## IGFBP5 – Insulin-like growth factor-binding protein 5 in Equus caballus

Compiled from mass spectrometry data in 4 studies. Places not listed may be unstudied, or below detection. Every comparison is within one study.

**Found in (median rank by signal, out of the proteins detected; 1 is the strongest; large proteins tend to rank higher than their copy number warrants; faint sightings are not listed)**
articular cartilage	no. 900 of 3000 (1 study)
superficial digital flexor tendon	no. 2000 of 4600 (1 study)
common digital extensor tendon	no. 2000 of 3800 (1 study)
myofibroblasts	no. 1900 of 3200 (1 study)
right atrium	no. 3000 of 4800 (1 study)

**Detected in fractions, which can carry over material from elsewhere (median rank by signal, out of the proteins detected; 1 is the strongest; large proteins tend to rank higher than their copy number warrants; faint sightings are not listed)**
myofibroblasts, culture medium	no. 130 of 610 (1 study)